# Proteins in the sarkosyl-insoluble fraction of human Alzheimer's disease frontal cortex (1 to 212 of 2125)

Frontal cortex from people who died with Alzheimer's disease was extracted with the detergent sarkosyl and centrifuged at high speed. This pellets aggregated, detergent-resistant material such as tau and amyloid-β aggregates, while most soluble and membrane proteins are removed. The list describes this aggregate-enriched fraction, not whole brain tissue. Unlike the usual picture of such pellets as filamentous tangles, immuno-electron microscopy in this study found the co-purified amyloid-β and tau together in globular, non-filamentous aggregates. Amyloid-β was identified with an added sequence entry and appears under a non-standard identifier rather than a gene name.

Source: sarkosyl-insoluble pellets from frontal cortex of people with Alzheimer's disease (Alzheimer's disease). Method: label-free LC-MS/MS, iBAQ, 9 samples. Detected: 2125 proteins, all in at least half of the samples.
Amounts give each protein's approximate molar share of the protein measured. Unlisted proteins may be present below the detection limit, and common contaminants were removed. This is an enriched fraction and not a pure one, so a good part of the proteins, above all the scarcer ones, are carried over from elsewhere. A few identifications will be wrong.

| Gene | Accession | Protein name | Abundance (%) | Found in |
| --- | --- | --- | --- | --- |
| FTH1 | P02794 | Ferritin heavy chain | 33 | 9/9 |
| MAPT | P10636 | Microtubule-associated protein tau | 17 | 9/9 |
| FTL | P02792 | Ferritin light chain | 10 | 9/9 |
| AB145a | AB145a |  | 10 | 9/9 |
| RPS27A | P62979 | Ubiquitin-ribosomal protein eS31 fusion protein | 5.6 | 9/9 |
| TUBA1B | P68363 | Tubulin alpha-1B chain | 1.9 | 9/9 |
| CAMK2A | Q9UQM7 | Calcium/calmodulin-dependent protein kinase type II subunit alpha | 1.9 | 9/9 |
| ACTG1 | P63261 | Actin, cytoplasmic 2 | 1.2 | 9/9 |
| TUBB2A | Q13885 | Tubulin beta-2A chain | 0.94 | 9/9 |
| CKB | P12277 | Creatine kinase B-type | 0.92 | 9/9 |
| NOVA1 | P51513 | RNA-binding protein Nova-1 | 0.67 | 8/9 |
| TUBB4A | P04350 | Tubulin beta-4A chain | 0.43 | 9/9 |
| HNRNPA2B1 | P22626 | Heterogeneous nuclear ribonucleoproteins A2/B1 | 0.42 | 9/9 |
| CAMK2B | Q13554 | Calcium/calmodulin-dependent protein kinase type II subunit beta | 0.33 | 9/9 |
| PPIA | P62937 | Peptidyl-prolyl cis-trans isomerase A | 0.26 | 9/9 |
| DPYSL2 | Q16555 | Dihydropyrimidinase-related protein 2 | 0.23 | 9/9 |
| GNB1 | P62873 | Guanine nucleotide-binding protein G(I)/G(S)/G(T) subunit beta-1 | 0.22 | 9/9 |
| STXBP1 | P61764 | Syntaxin-binding protein 1 | 0.19 | 9/9 |
| GAPDH | P04406 | Glyceraldehyde-3-phosphate dehydrogenase | 0.19 | 9/9 |
| MVP | Q14764 | Major vault protein | 0.19 | 9/9 |
| HAPLN2 | Q9GZV7 | Hyaluronan and proteoglycan link protein 2 | 0.18 | 9/9 |
| UCHL1 | P09936 | Ubiquitin carboxyl-terminal hydrolase isozyme L1 | 0.18 | 9/9 |
| MBP | P02686 | Myelin basic protein | 0.17 | 9/9 |
| YWHAG | P61981 | 14-3-3 protein gamma | 0.16 | 9/9 |
| EEF1A1/EEF1A1P5 | P68104 | Elongation factor 1-alpha 1 | 0.15 | 9/9 |
| NEFM | P07197 | Neurofilament medium polypeptide | 0.15 | 9/9 |
| NEFL | P07196 | Neurofilament light polypeptide | 0.15 | 9/9 |
| HNRNPA3 | P51991 | Heterogeneous nuclear ribonucleoprotein A3 | 0.15 | 9/9 |
| CAMK2G | Q13555 | Calcium/calmodulin-dependent protein kinase type II subunit gamma | 0.14 | 9/9 |
| DNM1 | Q05193 | Dynamin-1 | 0.14 | 9/9 |
| CNP | P09543 | 2',3'-cyclic-nucleotide 3'-phosphodiesterase | 0.14 | 9/9 |
| GFAP | P14136 | Glial fibrillary acidic protein | 0.13 | 9/9 |
| HNRNPH2 | P55795 | Heterogeneous nuclear ribonucleoprotein H2 | 0.13 | 9/9 |
| YWHAZ | P63104 | 14-3-3 protein zeta/delta | 0.12 | 9/9 |
| CFL1 | P23528 | Cofilin-1 | 0.12 | 9/9 |
| HNRNPA1/HNRNPA1L2 | P09651 | Heterogeneous nuclear ribonucleoprotein A1 | 0.11 | 9/9 |
| PGAM1 | P18669 | Phosphoglycerate mutase 1 | 0.1 | 9/9 |
| YWHAE | P62258 | 14-3-3 protein epsilon | 0.098 | 9/9 |
| PLP1 | P60201 | Myelin proteolipid protein | 0.098 | 9/9 |
| GNB2 | P62879 | Guanine nucleotide-binding protein G(I)/G(S)/G(T) subunit beta-2 | 0.098 | 9/9 |
| NSF | P46459 | Vesicle-fusing ATPase | 0.097 | 9/9 |
| HSP90AA1 | P07900 | Heat shock protein HSP 90-alpha | 0.097 | 9/9 |
| GLUL | P15104 | Glutamine synthetase | 0.094 | 9/9 |
| GNAO1 | P09471 | Guanine nucleotide-binding protein G(o) subunit alpha | 0.09 | 9/9 |
| HNRNPH3 | P31942 | Heterogeneous nuclear ribonucleoprotein H3 | 0.09 | 9/9 |
| HNRNPU | Q00839 | Heterogeneous nuclear ribonucleoprotein U | 0.089 | 9/9 |
| APOE | P02649 | Apolipoprotein E | 0.089 | 9/9 |
| INA | Q16352 | Alpha-internexin | 0.081 | 9/9 |
| CAMK2D | Q13557 | Calcium/calmodulin-dependent protein kinase type II subunit delta | 0.08 | 9/9 |
| CRYAB | P02511 | Alpha-crystallin B chain | 0.079 | 9/9 |
| ALDOA | P04075 | Fructose-bisphosphate aldolase A | 0.076 | 9/9 |
| HNRNPD | Q14103 | Heterogeneous nuclear ribonucleoprotein D0 | 0.075 | 9/9 |
| EPB41L3 | Q9Y2J2 | Band 4.1-like protein 3 | 0.073 | 9/9 |
| PEBP1 | P30086 | Phosphatidylethanolamine-binding protein 1 | 0.071 | 9/9 |
| PKM | P14618 | Pyruvate kinase PKM | 0.07 | 9/9 |
| MAPRE2 | Q15555 | Microtubule-associated protein RP/EB family member 2 | 0.068 | 9/9 |
| TUBA4A | P68366 | Tubulin alpha-4A chain | 0.066 | 9/9 |
| CSRP1 | P21291 | Cysteine and glycine-rich protein 1 | 0.065 | 9/9 |
| TPI1 | P60174 | Triosephosphate isomerase | 0.065 | 9/9 |
| ENO1 | P06733 | Alpha-enolase | 0.065 | 9/9 |
| MATR3 | P43243 | Matrin-3 | 0.064 | 9/9 |
| PTGES3 | Q15185 | Prostaglandin E synthase 3 | 0.062 | 9/9 |
| SNRPD1 | P62314 | Small nuclear ribonucleoprotein Sm D1 | 0.06 | 9/9 |
| YWHAH | Q04917 | 14-3-3 protein eta | 0.058 | 9/9 |
| ARF3/ARF1 | P61204 | ADP-ribosylation factor 3 | 0.058 | 9/9 |
| HNRNPA0 | Q13151 | Heterogeneous nuclear ribonucleoprotein A0 | 0.057 | 9/9 |
| DYNLL1 | P63167 | Dynein light chain 1, cytoplasmic | 0.057 | 9/9 |
| TUBB | P07437 | Tubulin beta chain | 0.057 | 9/9 |
| LDHB | P07195 | L-lactate dehydrogenase B chain | 0.057 | 9/9 |
| TMSB4X | P62328 | Thymosin beta-4 | 0.057 | 9/9 |
| PRKCB | P05771 | Protein kinase C beta type | 0.057 | 9/9 |
| PRDX1 | Q06830 | Peroxiredoxin-1 | 0.056 | 9/9 |
| PRKCG | P05129 | Protein kinase C gamma type | 0.055 | 9/9 |
| H2AC18/H2AC20/H2AC11/… | Q6FI13 | Histone H2A type 2-A | 0.055 | 9/9 |
| RPL15 | P61313 | Large ribosomal subunit protein eL15 | 0.054 | 9/9 |
| HSPA8 | P11142 | Heat shock cognate 71 kDa protein | 0.053 | 9/9 |
| HSPA12A | O43301 | Heat shock 70 kDa protein 12A | 0.053 | 9/9 |
| THY1 | P04216 | Thy-1 membrane glycoprotein | 0.053 | 9/9 |
| HNRNPC/HNRNPCL1/HNRNPCL3/… | P07910 | Heterogeneous nuclear ribonucleoproteins C1/C2 | 0.053 | 9/9 |
| PFKP | Q01813 | ATP-dependent 6-phosphofructokinase, platelet type | 0.052 | 9/9 |
| TPPP | O94811 | Tubulin polymerization-promoting protein | 0.051 | 9/9 |
| COL25A1 | Q9BXS0 | Collagen alpha-1(XXV) chain | 0.051 | 9/9 |
| H4C1 | P62805 | Histone H4 | 0.051 | 9/9 |
| NAP1L5 | Q96NT1 | Nucleosome assembly protein 1-like 5 | 0.048 | 9/9 |
| GNAI2 | P04899 | Guanine nucleotide-binding protein G(i) subunit alpha-2 | 0.048 | 9/9 |
| ENO2 | P09104 | Gamma-enolase | 0.046 | 9/9 |
| PRDX6 | P30041 | Peroxiredoxin-6 | 0.046 | 9/9 |
| EPB41L1 | Q9H4G0 | Band 4.1-like protein 1 | 0.046 | 9/9 |
| YWHAB | P31946 | 14-3-3 protein beta/alpha | 0.045 | 9/9 |
| ALDOC | P09972 | Fructose-bisphosphate aldolase C | 0.045 | 9/9 |
| BASP1 | P80723 | Brain acid soluble protein 1 | 0.044 | 9/9 |
| H2BC13/H2BC9/H2BC15/… | Q99880 | Histone H2B type 1-L | 0.044 | 9/9 |
| HSP90AB1 | P08238 | Heat shock protein HSP 90-beta | 0.043 | 9/9 |
| USP5 | P45974 | Ubiquitin carboxyl-terminal hydrolase 5 | 0.043 | 9/9 |
| PDXK | O00764 | Pyridoxal kinase | 0.043 | 9/9 |
| WDR1 | O75083 | WD repeat-containing protein 1 | 0.042 | 9/9 |
| HNRNPH1 | P31943 | Heterogeneous nuclear ribonucleoprotein H | 0.042 | 9/9 |
| TARDBP | Q13148 | TAR DNA-binding protein 43 | 0.042 | 9/9 |
| CAMKV | Q8NCB2 | CaM kinase-like vesicle-associated protein | 0.041 | 9/9 |
| SNRPD3 | P62318 | Small nuclear ribonucleoprotein Sm D3 | 0.04 | 9/9 |
| HNRNPK | P61978 | Heterogeneous nuclear ribonucleoprotein K | 0.04 | 9/9 |
| RPL36 | Q9Y3U8 | Large ribosomal subunit protein eL36 | 0.038 | 9/9 |
| CBR1 | P16152 | Carbonyl reductase [NADPH] 1 | 0.037 | 9/9 |
| PCBP1 | Q15365 | Poly(rC)-binding protein 1 | 0.037 | 9/9 |
| TUBA1A | Q71U36 | Tubulin alpha-1A chain | 0.036 | 9/9 |
| SQSTM1 | Q13501 | Sequestosome-1 | 0.035 | 9/9 |
| CNRIP1 | Q96F85 | CB1 cannabinoid receptor-interacting protein 1 | 0.035 | 9/9 |
| H3-3A/H3C1/H3-4/… | P84243 | Histone H3.3 | 0.035 | 9/9 |
| MDH1 | P40925 | Malate dehydrogenase, cytoplasmic | 0.034 | 9/9 |
| RPL7 | P18124 | Large ribosomal subunit protein uL30 | 0.034 | 9/9 |
| HNRNPM | P52272 | Heterogeneous nuclear ribonucleoprotein M | 0.033 | 9/9 |
| SOD1 | P00441 | Superoxide dismutase [Cu-Zn] | 0.032 | 9/9 |
| PSMA7 | O14818 | Proteasome subunit alpha type-7 | 0.032 | 9/9 |
| SNRNP70 | P08621 | U1 small nuclear ribonucleoprotein 70 kDa | 0.032 | 9/9 |
| TUBB8 | Q3ZCM7 | Tubulin beta-8 chain | 0.032 | 7/9 |
| RAC1/RAC3 | P63000 | Ras-related C3 botulinum toxin substrate 1 | 0.032 | 9/9 |
| RPL27 | P61353 | Large ribosomal subunit protein eL27 | 0.031 | 9/9 |
| PHYHIP | Q92561 | Phytanoyl-CoA hydroxylase-interacting protein | 0.031 | 9/9 |
| SYN1 | P17600 | Synapsin-1 | 0.03 | 9/9 |
| TUFM | P49411 | Elongation factor Tu, mitochondrial | 0.03 | 9/9 |
| HNRNPR | O43390 | Heterogeneous nuclear ribonucleoprotein R | 0.03 | 9/9 |
| RAN | P62826 | GTP-binding nuclear protein Ran | 0.029 | 9/9 |
| ARHGDIA | P52565 | Rho GDP-dissociation inhibitor 1 | 0.029 | 9/9 |
| PURA | Q00577 | Transcriptional activator protein Pur-alpha | 0.029 | 8/9 |
| EIF5A/EIF5AL1 | P63241 | Eukaryotic translation initiation factor 5A-1 | 0.029 | 9/9 |
| CALM3/CALM2/CALM1 | P0DP25 | Calmodulin-3 | 0.028 | 9/9 |
| CLU | P10909 | Clusterin | 0.028 | 9/9 |
| MTURN | Q8N3F0 | Maturin | 0.028 | 8/9 |
| GLUD1/GLUD2 | P00367 | Glutamate dehydrogenase 1, mitochondrial | 0.028 | 9/9 |
| PRDX2 | P32119 | Peroxiredoxin-2 | 0.028 | 9/9 |
| CORO1A | P31146 | Coronin-1A | 0.028 | 9/9 |
| PHF24 | Q9UPV7 | PHD finger protein 24 | 0.027 | 9/9 |
| FGB | P02675 | Fibrinogen beta chain | 0.027 | 9/9 |
| PIN1 | Q13526 | Peptidyl-prolyl cis-trans isomerase NIMA-interacting 1 | 0.027 | 9/9 |
| NAPB | Q9H115 | Beta-soluble NSF attachment protein | 0.027 | 9/9 |
| XRCC5 | P13010 | X-ray repair cross-complementing protein 5 | 0.027 | 9/9 |
| GDI1 | P31150 | Rab GDP dissociation inhibitor alpha | 0.027 | 9/9 |
| DSTN | P60981 | Destrin | 0.027 | 9/9 |
| XRCC6 | P12956 | X-ray repair cross-complementing protein 6 | 0.026 | 9/9 |
| GPI | P06744 | Glucose-6-phosphate isomerase | 0.026 | 9/9 |
| FSCN1 | Q16658 | Fascin | 0.026 | 9/9 |
| CA2 | P00918 | Carbonic anhydrase 2 | 0.025 | 9/9 |
| FBXO2 | Q9UK22 | F-box only protein 2 | 0.025 | 9/9 |
| GNAZ | P19086 | Guanine nucleotide-binding protein G(z) subunit alpha | 0.025 | 9/9 |
| PEA15 | Q15121 | Astrocytic phosphoprotein PEA-15 | 0.024 | 9/9 |
| NEFH | P12036 | Neurofilament heavy polypeptide | 0.024 | 9/9 |
| PSMA5 | P28066 | Proteasome subunit alpha type-5 | 0.024 | 9/9 |
| RAB6B | Q9NRW1 | Ras-related protein Rab-6B | 0.024 | 9/9 |
| YWHAQ | P27348 | 14-3-3 protein theta | 0.024 | 9/9 |
| OTUB1 | Q96FW1 | Ubiquitin thioesterase OTUB1 | 0.024 | 9/9 |
| TUBB3 | Q13509 | Tubulin beta-3 chain | 0.023 | 9/9 |
| HNRNPUL2 | Q1KMD3 | Heterogeneous nuclear ribonucleoprotein U-like protein 2 | 0.023 | 9/9 |
| PTGDS | P41222 | Prostaglandin-H2 D-isomerase | 0.023 | 9/9 |
| FGG | P02679 | Fibrinogen gamma chain | 0.023 | 9/9 |
| RAB3A | P20336 | Ras-related protein Rab-3A | 0.023 | 9/9 |
| DDX1 | Q92499 | ATP-dependent RNA helicase DDX1 | 0.022 | 9/9 |
| PFN1 | P07737 | Profilin-1 | 0.022 | 9/9 |
| FLOT1 | O75955 | Flotillin-1 | 0.022 | 9/9 |
| RPS25 | P62851 | Small ribosomal subunit protein eS25 | 0.022 | 5/9 |
| RAB1A | P62820 | Ras-related protein Rab-1A | 0.022 | 9/9 |
| ALB | P02768 | Albumin | 0.022 | 9/9 |
| GSN | P06396 | Gelsolin | 0.022 | 9/9 |
| VIM | P08670 | Vimentin | 0.022 | 9/9 |
| GSTM3 | P21266 | Glutathione S-transferase Mu 3 | 0.022 | 9/9 |
| DBI | P07108 | Acyl-CoA-binding protein | 0.021 | 9/9 |
| SUMO2/SUMO3/SUMO4 | P61956 | Small ubiquitin-related modifier 2 | 0.021 | 8/9 |
| SNAP25 | P60880 | Synaptosomal-associated protein 25 | 0.021 | 9/9 |
| S100A1 | P23297 | Protein S100-A1 | 0.021 | 9/9 |
| VAMP2/VAMP3 | P63027 | Vesicle-associated membrane protein 2 | 0.021 | 9/9 |
| PSMA4 | P25789 | Proteasome subunit alpha type-4 | 0.02 | 9/9 |
| PRDX5 | P30044 | Peroxiredoxin-5, mitochondrial | 0.02 | 9/9 |
| EEF1A2 | Q05639 | Elongation factor 1-alpha 2 | 0.02 | 9/9 |
| PFN2 | P35080 | Profilin-2 | 0.02 | 9/9 |
| SLC12A5 | Q9H2X9 | Solute carrier family 12 member 5 | 0.02 | 9/9 |
| IGKC | P01834 | Immunoglobulin kappa constant | 0.02 | 9/9 |
| PGK1 | P00558 | Phosphoglycerate kinase 1 | 0.019 | 9/9 |
| SNCA | P37840 | Alpha-synuclein | 0.019 | 9/9 |
| NONO | Q15233 | Non-POU domain-containing octamer-binding protein | 0.019 | 9/9 |
| RBM14 | Q96PK6 | RNA-binding protein 14 | 0.019 | 9/9 |
| MAP2 | P11137 | Microtubule-associated protein 2 | 0.019 | 9/9 |
| PSMA6 | P60900 | Proteasome subunit alpha type-6 | 0.019 | 9/9 |
| SPTBN1 | Q01082 | Spectrin beta chain, non-erythrocytic 1 | 0.019 | 9/9 |
| HSPH1 | Q92598 | Heat shock protein 105 kDa | 0.019 | 9/9 |
| SNRPE | P62304 | Small nuclear ribonucleoprotein E | 0.019 | 9/9 |
| FHL1 | Q13642 | Four and a half LIM domains protein 1 | 0.019 | 9/9 |
| DHX9 | Q08211 | ATP-dependent RNA helicase A | 0.019 | 9/9 |
| PSMA1 | P25786 | Proteasome subunit alpha type-1 | 0.019 | 9/9 |
| PLEKHB1 | Q9UF11 | Pleckstrin homology domain-containing family B member 1 | 0.019 | 9/9 |
| SNRPD2 | P62316 | Small nuclear ribonucleoprotein Sm D2 | 0.018 | 9/9 |
| ATP1A3 | P13637 | Sodium/potassium-transporting ATPase subunit alpha-3 | 0.018 | 9/9 |
| SUCLG1 | P53597 | Succinate--CoA ligase [ADP/GDP-forming] subunit alpha, mitochondrial | 0.018 | 9/9 |
| PCBP2 | Q15366 | Poly(rC)-binding protein 2 | 0.018 | 9/9 |
| SYN2 | Q92777 | Synapsin-2 | 0.017 | 9/9 |
| PSMB1 | P20618 | Proteasome subunit beta type-1 | 0.017 | 9/9 |
| PSD3 | Q9NYI0 | PH and SEC7 domain-containing protein 3 | 0.017 | 8/9 |
| AK1 | P00568 | Adenylate kinase isoenzyme 1 | 0.017 | 9/9 |
| SEPTIN7 | Q16181 | Septin-7 | 0.017 | 9/9 |
| MCCC2 | Q9HCC0 | Methylcrotonoyl-CoA carboxylase beta chain, mitochondrial | 0.016 | 8/9 |
| PYGB | P11216 | Glycogen phosphorylase, brain form | 0.016 | 9/9 |
| PSMB4 | P28070 | Proteasome subunit beta type-4 | 0.016 | 9/9 |
| PPP1CB | P62140 | Serine/threonine-protein phosphatase PP1-beta catalytic subunit | 0.016 | 9/9 |
| RPL18 | Q07020 | Large ribosomal subunit protein eL18 | 0.016 | 9/9 |
| PSMB3 | P49720 | Proteasome subunit beta type-3 | 0.016 | 9/9 |
| GSTP1 | P09211 | Glutathione S-transferase P | 0.016 | 9/9 |
| TKT | P29401 | Transketolase | 0.016 | 9/9 |
| ATP5F1A | P25705 | ATP synthase F(1) complex subunit alpha, mitochondrial | 0.016 | 9/9 |
| EIF4A2 | Q14240 | Eukaryotic initiation factor 4A-II | 0.016 | 9/9 |
| STX1B | P61266 | Syntaxin-1B | 0.016 | 9/9 |
| NCL | P19338 | Nucleolin | 0.015 | 9/9 |
| UBA1 | P22314 | Ubiquitin-like modifier-activating enzyme 1 | 0.015 | 9/9 |
| SNX3 | O60493 | Sorting nexin-3 | 0.015 | 8/9 |
| CMPK1 | P30085 | UMP-CMP kinase | 0.015 | 8/9 |

Tau, the amyloid-β entry and ubiquitin (counted under the RPS27A fusion precursor) rank near the top, as expected for pellets rich in aggregated tau and amyloid-β. Both ferritin chains are at the very top, and several hnRNP RNA-binding proteins, CaMKII subunits, neurofilaments and APOE are also prominent, consistent with proteins that co-aggregate or are trapped in insoluble deposits. Values are molar shares of the identified protein in the pellet, not absolute amounts.